**GLYMA_11G115400 40S ribosomal protein S25 in Glycine max [I1LJB4]**

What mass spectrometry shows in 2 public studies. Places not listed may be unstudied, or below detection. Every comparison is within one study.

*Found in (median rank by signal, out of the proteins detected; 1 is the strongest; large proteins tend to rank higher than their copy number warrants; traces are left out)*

  alternative protein food | no. 330 of 4300 (1 study)
  leaf | no. 440 of 1800 (1 study)

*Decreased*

  low phosphate vs high phosphate — first trifoliate leaves of soybean (Williams 82) seedlings grown hydroponically — 2.2× (n=3)